GH01724p (p47), Drosophila melanogaster [Q7K3Z3]

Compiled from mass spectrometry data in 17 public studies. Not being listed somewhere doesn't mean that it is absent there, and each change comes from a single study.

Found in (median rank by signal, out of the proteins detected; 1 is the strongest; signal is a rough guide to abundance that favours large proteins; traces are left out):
• testis; no. 210 of 5700 (1 study)
• S2R+ cells; no. 460 of 4200 (1 study)
• S2 cells (Drosophila melanogaster with Cricket paralysis virus); no. 450 of 1400 (1 study)
• embryo; no. 490 of 1600 (1 study)
• S2 cells; no. 460 of 1400 (1 study)
• head; no. 1000 of 5300 (3 studies, 770 to 1100)
• midgut; no. 780 of 2400 (1 study)
• whole body; no. 1400 of 4900 (2 studies, 860 to 2000)
• larva; no. 2200 of 5100 (2 studies, 1500 to 2900)
• flight muscle; no. 1500 of 2200 (1 study)
• prepupa; no. 3000 of 6900 (1 study)

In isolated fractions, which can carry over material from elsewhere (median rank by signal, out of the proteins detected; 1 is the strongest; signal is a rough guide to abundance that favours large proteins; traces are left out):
• L2-4 cells, cytoplasm; no. 460 of 3300 (1 study)
• L2-4 cells, membranes; no. 840 of 3900 (1 study)
• L2-4 cells, soluble nuclear extract; no. 850 of 3800 (1 study)
• L2-4 cells, chromatin; no. 920 of 3400 (1 study)

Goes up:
• dissected guts of adult male Drosophila melanogaster; P. entomophila infection (16 h) vs uninfected: 1.8× (n=5)
• dissected guts of adult female Drosophila melanogaster; P. entomophila infection (16 h) vs uninfected: 2.6× (n=5)
• indirect flight muscles of adult Drosophila melanogaster; salm knockdown vs wild type: 1.7× (n=2)
• Drosophila melanogaster prepupae; Lsp2 knockdown vs control: 1.6× (n=6)

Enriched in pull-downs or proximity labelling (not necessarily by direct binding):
• NeutrAvidin pull-downs of biotinylated proteins from fat body of Drosophila melanogaster larvae 6 h after wing imaginal disc ablation; Golgi Mgat2-TurboID vs lacZ without TurboID: 2.1× (n=3)
• NeutrAvidin pull-downs of biotinylated proteins from fat body of Drosophila melanogaster larvae 6 h after wing imaginal disc ablation; cytosolic V5-TurboID vs lacZ without TurboID: 81× (n=3)
• NeutrAvidin pull-downs of biotinylated proteins from fat body of non-ablated Drosophila melanogaster larvae, sampled at the 0 h time point; Golgi Mgat2-TurboID vs lacZ without TurboID: quantified only in Golgi Mgat2-TurboID (n=3)
• NeutrAvidin pull-downs of biotinylated proteins from fat body of non-ablated Drosophila melanogaster larvae, sampled at the 0 h time point; cytosolic V5-TurboID vs lacZ without TurboID: quantified only in cytosolic V5-TurboID (n=3)
• NeutrAvidin pull-downs of biotinylated proteins from fat body of non-ablated Drosophila melanogaster larvae, sampled at the 6 h time point; Golgi Mgat2-TurboID vs lacZ without TurboID: 4.5× (n=3)
• streptavidin pull-downs from testes lysates of Drosophila expressing GFP nanobody-TurboID; Cmb:GFP with GFP nanobody-TurboID vs flies without Cmb:GFP: 2.4× (n=3)